# Acbp5, Acyl-CoA binding protein 5 in Drosophila melanogaster [Q9VSP9]

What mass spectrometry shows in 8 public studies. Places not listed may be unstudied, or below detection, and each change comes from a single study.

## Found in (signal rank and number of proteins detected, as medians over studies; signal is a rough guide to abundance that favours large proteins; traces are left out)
- larva | #74 of 5100 (2 studies, 18 to 130)
- prepupa | #98 of 6900 (1 study)
- midgut | #240 of 1400 (3 studies, 110 to 240)
- whole body | #1600 of 4300 (2 studies, 700 to 2600)

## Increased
- heterozygous atg2 mutation vs mtDNA mutator alone — whole third instar Drosophila melanogaster larvae — 2.3× (n=4)
- heterozygous dilp1 mutation vs mtDNA mutator alone — whole third instar Drosophila melanogaster larvae — 2.6× (n=4)

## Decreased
- P. entomophila infection (6 h) vs uninfected — dissected guts of adult male Drosophila melanogaster — 1.7× (n=5)
- P. entomophila infection (16 h) vs uninfected — dissected guts of adult male Drosophila melanogaster — 2.5× (n=5)
- P. entomophila infection (16 h) vs uninfected — dissected guts of adult female Drosophila melanogaster — 2.4× (n=5)